## Mus musculus Jun (Transcription factor Jun)

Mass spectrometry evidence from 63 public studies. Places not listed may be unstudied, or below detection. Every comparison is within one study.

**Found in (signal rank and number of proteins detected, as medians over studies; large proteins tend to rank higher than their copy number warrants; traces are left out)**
• BMA3.1A7 cells — no. 1700 of 5500 (1 study)
• NIH-3T3 cells — no. 2300 of 6800 (3 studies, 1700 to 3200)
• macrophages — no. 2700 of 5500 (2 studies, 2100 to 3400)
• J774A.1 cells — no. 2900 of 5900 (1 study)
• embryonic fibroblasts — no. 3400 of 6700 (6 studies, 2400 to 4400)
• bone marrow-derived macrophages — no. 3500 of 6300 (3 studies, 3300 to 4200)
• IMG microglial cells — no. 4000 of 8100 (1 study)
• muscle stem cells — no. 3700 of 6900 (1 study)
• microglia — no. 4000 of 8000 (2 studies, 3800 to 4300)
• immortalized bone marrow-derived macrophages — no. 3600 of 6300 (1 study)
• primary myoblasts — no. 3200 of 5000 (2 studies, 2600 to 3800)
• CD8 T cells — no. 4100 of 7100 (3 studies, 2600 to 4700)
• γδT17 cells — no. 3800 of 6100 (1 study)
• cardiac outflow tract — no. 3900 of 6200 (1 study)
• astrocytes — no. 3800 of 5500 (1 study)
• spinal cord stem cell cultures — no. 4600 of 7700 (1 study)
• hepatoma cells — no. 4900 of 8600 (1 study)
• tenocytes — no. 4200 of 6200 (1 study)
• liver sinusoidal endothelial cells — no. 4400 of 6500 (1 study)
• pancreatic cancer cells — no. 4900 of 7100 (1 study)
• fibroblasts — no. 5300 of 7900 (1 study)

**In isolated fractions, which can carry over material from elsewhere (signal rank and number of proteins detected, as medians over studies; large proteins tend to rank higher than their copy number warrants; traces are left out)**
• C2C12 cells, nucleus — no. 1500 of 5800 (1 study)

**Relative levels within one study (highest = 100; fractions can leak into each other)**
• fractions of neural stem cells: nucleus 100, whole 35, cytosol 13

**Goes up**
• B cells purified from lymph nodes of adult C57BL/6 mice | anti-CD40 + IL-4 (40 h) vs naive | quantified only in CD40 + IL-4 (n=3)
• B cells purified from lymph nodes of adult C57BL/6 mice | anti-IgM + anti-CD40 (40 h) vs naive | quantified only in IgM + CD40 (n=3)
• B cells purified from lymph nodes of adult C57BL/6 mice | anti-IgM + anti-CD40 + IL-4 (40 h) vs naive | quantified only in IgM + CD40 + IL-4 (n=3)
• cytoplasmic fraction of bone marrow cells from INR leukemic mice co-cultured with bone marrow endothelial cells | Compound 27 Elovl1 inhibitor (5 days) vs vehicle | 2.3× (n=3)
• primary CD4+ T cells from mice transduced with a Foxk1 vector vs primary CD4+ T cells from mice transduced with an empty vector | FOXK1 overexpression vs empty vector, both activated with CD3/CD28 for 24 h | 1.6× (n=4)
• primary CD4+ T cells from mice transduced with a Foxk1 vector vs primary CD4+ T cells from mice transduced with an empty vector | FOXK1 overexpression vs empty vector, both activated with CD3/CD28 for 48 h | 2.2× (n=4)
• primary CD4+ T cells from mice transduced with an empty vector | CD3/CD28 activation for 24 h vs non-stimulated, empty vector | quantified only in Control 24 h (n=4)
• primary CD4+ T cells from mice transduced with an empty vector | CD3/CD28 activation for 48 h vs non-stimulated, empty vector | quantified only in Control 48 h (n=4)
• decellularized extracellular matrix of colon from mice | DSS colitis day 10 vs healthy | 3.1× (n=5)
• EpCAM+ colonic epithelial cells sorted from distal colon of C57BL/6 mice | C. rodentium-attached vs non-attached cells, CRM12 infection at 6 dpi | 1.6× (n=3)
• L3-5 dorsal root ganglia of 12-week-old male mice | spared nerve injury vs sham, 7 days after surgery | 1.8× (n=6)
• L3-5 dorsal root ganglia of 4-week-old male mice | spared nerve injury vs sham, 10 days after surgery | 1.9× (n=6)
• L3-5 dorsal root ganglia of 12-week-old female mice | spared nerve injury vs sham, 10 days after surgery | 1.7× (n=6)
• L3-5 dorsal root ganglia of 4-week-old female mice | spared nerve injury vs sham, 14 days after surgery | 2.1× (n=5); this study has 2 more such comparisons
• SV40-immortalized mouse embryonic fibroblasts | 0.5 mM glyoxal (24 h) vs untreated | 2.6× (n=4)
• SV40-immortalized mouse embryonic fibroblasts | 2 mM glyoxal (8 h) vs untreated | 4.6× (n=5)
• mouse EPP2 pancreatic cancer cells with doxycycline-induced Cas9 | Elp3 knockout vs control, both DMSO | 1.5× (n=5)
• mouse Hepa1-6 hepatoma cells | 6-AN/Cys@ZIF-8 (24 h) vs untreated | 3.7× (n=4)
• hippocampus of adult male C57BL/6N mice | pilocarpine-induced status epilepticus vs mock treatment, both 4 h after, diazepam given to both | 2.3× (n=4)
• hippocampus of adult male C57BL/6N mice | pilocarpine-induced status epilepticus vs mock treatment, both 24 h after, diazepam given to both | 1.6× (n=4)
• immortalized adult-derived mouse microglial (IMG) cells | LPS (24 h) vs untreated, in wild type cells | 2.1× (n=3)
• immortalized adult-derived mouse microglial (IMG) cells | LPS (24 h) vs untreated, in Kdm5b knockout cells | 1.9× (n=3)
• mouse MBEC4 brain microvascular endothelial cells | low arginine vs normal arginine medium, both with DMSO | 1.9× (n=3)
• mouse MBEC4 brain microvascular endothelial cells | low arginine vs normal arginine medium, both with GCN2iB | 2.2× (n=3)
• mouse embryonic fibroblast (MEF) cells | osmotic stress (sucrose 450 mosm/L, 24 h) vs control medium, both mock transfected | 2.5× (n=5)
• mouse embryonic fibroblast (MEF) cells | osmotic stress (sucrose 450 mosm/L, 24 h) vs control medium, both Bpgm knockdown | 2.6× (n=5)
• mouse NIH-3T3 fibroblasts | valinomycin vs vehicle | quantified only in Valinomycin (n=3)
• mouse Pfa1 cells | BSO for 14 h vs untreated, in Txnrd1 knockout cells | quantified only in Txnrd1 ko + BSO 14 h (n=5)
• primary hepatocytes isolated from liver of adult male C57BL/6NTac mice and 2D-cultured vs liver of adult male C57BL/6NTac mice | 24 h 2D culture of primary hepatocytes vs whole liver | quantified only in Cultured 24 h (n=8)
• splenic B cells from adult C57BL/6J mice | fluvastatin pre-treatment vs none, both LPS + IL-4 in normal medium | 3.2× (n=4)

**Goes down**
• splenic follicular B cells from mice, sorted and activated in culture with anti-IgM and IL-4 for 24 h | Myc knockout vs control | 2.6× (n=3)
• CD8+ T cells from wild-type mice | CD3/CD28 stimulation for 48 h vs not stimulated, Foxk1 knockout | 2.3× (n=4)
• in vitro activated cytotoxic T lymphocytes from mouse, maintained in IL-2 | Usp30 knockout vs wild type, IL-2 maintained | 2.1× (n=4)
• in vitro activated cytotoxic T lymphocytes from mouse, maintained in IL-2 | cycloheximide vs none, during 4.5 h anti-CD3 restimulation, wild type | 2.1× (n=4)
• mouse H2.35 liver epithelial cells | 0.3 µM remdesivir plus 6 µM ivermectin vs infected DMSO control | quantified only in infected control (n=3)
• mouse H2.35 liver epithelial cells | 10 µM remdesivir vs infected DMSO control | 18× (n=3)
• quiescent primary lung fibroblasts from mice, grown to confluence in culture | 32 °C vs 37 °C, both in 350 mOsm/l medium | 1.4× (n=2)
• mouse macrophages in culture | Neisseria OMVs (50 µg/mL, 24 h) vs PBS | 2.2× (n=3)
• macrophages differentiated in culture from mouse Hoxb8 progenitors with M-CSF | LPS (100 ng/ml, 24 h) vs untrained | 3× (n=4)
• macrophages differentiated in culture from mouse Hoxb8 progenitors with M-CSF | poly(I:C) (10 µg/ml, 24 h) vs untrained | 3.8× (n=4)
• primary myoblasts isolated from mouse gastrocnemius muscle and expanded in culture | ERK inhibitor (24 h) vs DMSO | 2.4× (n=3)

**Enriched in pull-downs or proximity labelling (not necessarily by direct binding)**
• anti-FLAG pull-downs from mouse C2C12 myotubes expressing FLAG-C18ORF25 vs anti-FLAG pull-downs from mouse C2C12 myotubes expressing FLAG-GFP | FLAG-C18ORF25 pull-down vs FLAG-GFP alone, basal state | 4.9× (n=4)
• mitotic lysate pellet of metaphase-arrested mouse E14Tg2a embryonic stem cells | flow-sorted mitotic chromosomes vs mitotic lysate pellet | 8× (n=3)
• streptavidin pull-downs of biotinylated proteins from S-phase synchronized mouse NIH3T3 cells | MCM2-TurboID pull-down vs control | quantified only in MCM2 (n=2)
• streptavidin pull-downs of biotinylated proteins from S-phase synchronized mouse NIH3T3 cells | POLE3-TurboID pull-down vs control | quantified only in POLE3 (n=2)
• streptavidin pull-downs of biotinylated proteins from S-phase synchronized mouse NIH3T3 cells | POLE4-TurboID pull-down vs control | quantified only in POLE4 (n=2)
• nucleic acid affinity pull-downs from lysates of mouse RAW 264.7 macrophages | double-stranded ISD vs single-stranded ISD DNA | 5.5× (n=4)
• nucleic acid affinity pull-downs from lysates of mouse RAW 264.7 macrophages | RNA:ISD hybrid vs single-stranded ISD DNA | 2.2× (n=4)

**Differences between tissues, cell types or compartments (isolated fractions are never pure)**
• mouse neural stem cells | nucleus vs whole cell input | 2.7× higher (n=4)
• mouse neural stem cells | nucleus vs cytosol | 7.1× higher (n=4)

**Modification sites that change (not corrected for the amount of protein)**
• S246 phosphorylation (P05627): ULK1/ULK2 double knockout mouse embryonic fibroblasts | HBSS starvation (1 h) vs fed DMEM, in ULK1-re-expressing cells | 1.5× lower (n=5)
• S58 phosphorylation (P05627): hippocampus of adult male C57BL/6N mice | pilocarpine-induced status epilepticus vs mock treatment, both 4 h after, diazepam given to both | 2.7× higher (n=4)
• S63 phosphorylation (P05627): mouse 3T3-L1 adipocytes differentiated in culture | chronic insulin vs untreated, both insulin-stimulated | 1.9× higher (n=4)
• S63 phosphorylation (P05627): mouse 3T3-L1 adipocytes differentiated in culture | antimycin A vs untreated, both insulin-stimulated | 2× higher (n=4)
• S63 phosphorylation (P05627): mouse 3T3-L1 adipocytes differentiated in culture | antimycin A vs untreated, both unstimulated | 2.2× higher (n=4)
• S63 phosphorylation (P05627): mouse Ba/F3 cells expressing FLT3-ITD with the insertion in the juxtamembrane domain | quizartinib (1.5 h) vs untreated | 2.7× lower (n=4)
• S63 phosphorylation (P05627): mouse Ba/F3 cells expressing FLT3-ITD with the insertion in the juxtamembrane domain | quizartinib (24 h) vs untreated | 1.9× lower (n=4)
• S63 phosphorylation (P05627): ULK1/ULK2 double knockout mouse embryonic fibroblasts | HBSS starvation (1 h) vs fed DMEM, in ULK1-re-expressing cells | 4.5× lower (n=5)
• S63 phosphorylation (P05627): mouse embryonic stem cells grown in SILAC medium | etoposide (0.5 µM, 4 h) vs untreated | 1.7× higher (n=2)
• S63 phosphorylation (P05412): Erk1-knockout, Erk2-null mouse embryonic stem cells expressing analogue-sensitive Erk2 Q103A and inducible cRAF-ErT2 | 4OHT induction of cRAF-ErT2 (2 h) vs non-induced, both with DMSO | 2.3× higher (n=3)
• S63 phosphorylation (P05412): Erk1-knockout, Erk2-null mouse embryonic stem cells expressing analogue-sensitive Erk2 Q103A and inducible cRAF-ErT2 | 1-NM-PP1 vs DMSO pretreatment, both with 4OHT induction | 1.9× lower (n=3)
• S63 phosphorylation (P05627): quiescent primary lung fibroblasts from mice, grown to confluence in culture | 32 °C vs 37 °C, both in 350 mOsm/l medium | 2× lower (n=2)
• S63 phosphorylation (P05627): mouse mammary tumour cells with a conditional p38a (Mapk14) allele, SILAC-labelled cultures, phosphopeptide-enriched | p38a deletion (4-hydroxytamoxifen) vs ethanol vehicle | 2.2× higher (n=7)
• S63 phosphorylation (P05627): mouse NIH3T3 cell clones stably expressing human Erk1 | day 3 vs day 1 after plating, Erk1 R84H | 8.5× lower (n=3)
• S63 phosphorylation (P05627): mouse NIH3T3 cell clones stably expressing human Erk1 | day 3 vs day 1 after plating, Erk1 R84S | 3.2× lower (n=3)
• S63 phosphorylation (P05627): mouse NIH3T3 cell clones stably expressing human Erk1 | BVD-523 vs no inhibitor, Erk1 R84S, day 3 | 4.5× lower (n=3)
• S73 phosphorylation (P05627): mouse embryonic stem cells grown in SILAC medium | etoposide (0.5 µM, 4 h) vs untreated | 1.5× higher (n=2)
• S73 phosphorylation (P05627): hippocampus of adult male C57BL/6N mice | pilocarpine-induced status epilepticus vs mock treatment, both 4 h after, diazepam given to both | 3.6× higher (n=4)
• S73 phosphorylation (P05627): hippocampus of adult male C57BL/6N mice | pilocarpine-induced status epilepticus vs mock treatment, both 24 h after, diazepam given to both | 1.7× higher (n=4)
• S73 phosphorylation (P05627): mouse NIH3T3 cell clones stably expressing human Erk1 | day 3 vs day 1 after plating, wild-type Erk1 | 2.1× lower (n=3)
• S73 phosphorylation (P05627): mouse NIH3T3 cell clones stably expressing human Erk1 | day 3 vs day 1 after plating, Erk1 R84H | 2.6× lower (n=3)
• T242 phosphorylation (P05627): hippocampus of adult male C57BL/6N mice | pilocarpine-induced status epilepticus vs mock treatment, both 4 h after, diazepam given to both | 1.4× higher (n=4)
• T62 phosphorylation (P05627): 3T3-L1 adipocytes differentiated in culture from fibroblasts | BCNU and auranofin (2 h) vs untreated, both stimulated with insulin | 3.5× higher (n=4)
• T62 phosphorylation (P05627): mouse mammary tumour cells with a conditional p38a (Mapk14) allele, SILAC-labelled cultures, phosphopeptide-enriched | p38a deletion (4-hydroxytamoxifen) vs ethanol vehicle | 1.8× higher (n=7)
• T91 phosphorylation (P05627): ULK1/ULK2 double knockout mouse embryonic fibroblasts | HBSS starvation (1 h) vs fed DMEM, in ULK1-re-expressing cells | 4.4× lower (n=5)